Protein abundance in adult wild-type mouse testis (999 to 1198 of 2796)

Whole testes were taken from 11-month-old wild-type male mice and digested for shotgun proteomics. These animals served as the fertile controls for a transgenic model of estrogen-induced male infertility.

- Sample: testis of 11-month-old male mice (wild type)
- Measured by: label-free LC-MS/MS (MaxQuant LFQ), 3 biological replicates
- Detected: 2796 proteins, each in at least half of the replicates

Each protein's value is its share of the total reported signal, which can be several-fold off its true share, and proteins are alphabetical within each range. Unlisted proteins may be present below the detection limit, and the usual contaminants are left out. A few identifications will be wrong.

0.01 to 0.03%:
- Abce1
- Acaca
- Acot9/Acot10
- Acss1
- Actl7a
- Actr2
- Adss2
- Afg3l2
- Anp32b
- Anxa1
- Ap1g1
- Apex1
- Arhgap1
- Arih1
- Arl8b
- Arpc1b
- Arpc2
- Atp1a4
- Atp5me
- Atp6v1c1
- Atp6v1e1
- Atp6v1h
- Banf2
- Bcap29
- Bgn
- Blmh
- Cab39
- Cabyr
- Caprin1
- Cars1
- Cbr1
- Ccdc136
- Ccdc39
- Cdv3
- Cimip4
- Clta
- Cmbl
- Col12a1
- Cope
- Copg2
- Cops7a
- Cox6b2
- Cox7c
- Cpt1a
- Csde1
- Cstb
- Ctps1
- Cyct
- Cyp2d11/Cyp2d9
- Dcps
- Dhrs7
- Dkkl1
- Dnajb1
- Dnajb13
- Dnajb3
- Dnali1
- Dynlrb2
- Ecpas
- Eif3d
- Eif3g
- Eif3h
- Eif3j2/Eif3j1
- Fads2
- Fahd2a
- Fam118b
- Fdps
- Fkbp2
- Flnb
- Fmod
- G3bp1
- Gatm
- Glb1
- Gorasp2
- Guk1
- Hdhd2
- Hk2
- Idh2
- Ift172
- Ift81
- Impdh2
- Isoc2a
- Izumo4
- Kpna2
- Kpna6
- Lamp2
- Larp7
- Lypla1
- Macroh2a1
- Mael
- Map1b
- Mdc1
- Me2
- Metap2
- Mindy1
- Mprip
- Mup18/Mup6/Mup11/…
- Myl12b
- Naa15
- Naga
- Nars1
- Naxd
- Ndufa4
- Ndufs6
- Ndufv2
- Nenf
- Niban1
- Nit2
- Nmt2
- Nucb2
- Ogn
- Otub2
- Oxsr1
- Pask
- Pbk
- Pcm1
- Pcyox1
- Pex14
- Pfkl
- Pgrmc2
- Pitpna
- Plbd2
- Plin3
- Pmpcb
- Pon3
- Ppp2r2a
- Prelp
- Prkra
- Psap
- Psma7
- Pudp
- Puf60
- Rab1b
- Rab21
- Rai14
- Rangap1
- Rbmxl1
- Rnf17
- Rpl14
- Rpl21
- Rpl27
- Rpl30
- Rpl34
- Rps14
- Rps26
- Rps27l
- Rps6
- Rsph6a
- Sar1a
- Sar1b
- Sarnp
- Scarb2
- Sec13
- Sec23a
- Serpina5
- Sf3a3
- Sfxn3
- Sh3bgrl
- Sh3d21
- Snrnp70
- Snrpa
- Snrpd1
- Snx1
- Snx2
- Snx27
- Snx3
- Spink2
- Srprb
- Srsf7
- Ssna1
- Ssrp1
- Stim1
- Supt16h
- Sycp3
- Sypl1
- Tagln2
- Tbcel
- Tdrd1
- Tfam
- Timm44
- Tm9sf3
- Tmed4
- Tmx4
- Tnpo1
- Tppp2
- Tsga8
- Txndc12
- Txnl1
- Uba1y
- Ubap2l
- Ube2k
- Ubqln1
- Ubxn6
- Uchl5
- Ufd1
- Ufl1
- Uqcr10
- Wars1
- Wdr19
- Wdr77
- Zng1